Chlorocebus sabaeus BUD31 BUD31 homolog

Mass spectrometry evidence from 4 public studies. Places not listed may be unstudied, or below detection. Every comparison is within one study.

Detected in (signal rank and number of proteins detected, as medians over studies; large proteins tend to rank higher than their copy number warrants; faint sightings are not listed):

- COS-7 cells: no. 1800 of 7900 (1 study)
- Vero E6 cells: no. 1700 of 5100 (2 studies, 1200 to 2200)
- Vero E6 cells (Chlorocebus sabaeus with Severe acute respiratory syndrome coronavirus 2): no. 2400 of 4400 (3 studies, 770 to 2500)